phoP (Possible two component system response transcriptional positive regulator PhoP), Mycobacterium tuberculosis

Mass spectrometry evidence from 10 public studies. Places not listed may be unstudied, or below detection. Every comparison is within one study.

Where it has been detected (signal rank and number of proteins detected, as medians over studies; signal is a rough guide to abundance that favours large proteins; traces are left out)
  cultured cells; rank 370 of 2100 (9 studies, middle half 260 to 450)

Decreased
  acid stress pH 4.5 vs pH 6.5 — cell lysate of Mycobacterium tuberculosis clinical isolate S169 cultures — 1.9x (n=3)
  acid stress pH 4.5 vs pH 6.5 — culture filtrate of Mycobacterium tuberculosis clinical isolate S169 cultures — 2.4x (n=3)